**Arabidopsis thaliana FUT4 (Probable fucosyltransferase 4) [Q9SJP2]**

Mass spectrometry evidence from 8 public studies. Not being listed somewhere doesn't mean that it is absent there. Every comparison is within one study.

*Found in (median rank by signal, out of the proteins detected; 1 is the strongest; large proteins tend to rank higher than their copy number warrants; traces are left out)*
* root [#2700 of 7600 (3 studies, 2500 to 4100)]
* whole plant [#5600 of 10000 (1 study)]

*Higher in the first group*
* ciaf1-1 mutant vs wild type Col-0 [leaves of mature rosette of Arabidopsis thaliana]: 1.4× (n=2)
* pNHP1 line vs wild type [leaves of 28-day-old Arabidopsis thaliana plants]: quantified only in pNHP1 (n=3)
* pNHP2 line vs wild type [leaves of 28-day-old Arabidopsis thaliana plants]: quantified only in pNHP2 (n=3)
* snap33-1 mutant vs wild type [12-day-old Arabidopsis thaliana seedlings]: 5× (n=3)
* nitrogen starvation vs control with nitrogen [Arabidopsis thaliana Col-0 plants]: quantified only in nitrogen starvation (n=4)
* nitrogen starvation vs control with nitrogen, in atg5 knockout [Arabidopsis thaliana plants]: 3.1× (n=4)

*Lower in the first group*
* 10 mM KNO3 vs 1 mM KNO3, in anac mutant [roots of 11-day-old Arabidopsis thaliana seedlings]: 1.5× (n=3)